== Uncharacterized protein C1orf53 (C1orf53), Homo sapiens ==

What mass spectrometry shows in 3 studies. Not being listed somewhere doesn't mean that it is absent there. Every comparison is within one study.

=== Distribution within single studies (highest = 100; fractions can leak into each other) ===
MDA-MB-157 cells 100, MCF7 cells 88, CAL-51 cells 79, BT-20 cells 76, down to HCC1419 cells 52

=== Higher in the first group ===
YRDC knockdown vs control knockdown, both in high threonine medium, in human GSC456 glioblastoma stem cells: 1.4-fold (n=4)

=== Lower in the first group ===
WEHI-092 (10 µM, 6 h) vs DMSO, in human DLD-1 colorectal cancer cells: 1.9-fold (n=5)
WEHI-092 (6 h) vs DMSO, in human DLD-1 colorectal adenocarcinoma cells: 1.9-fold (n=5)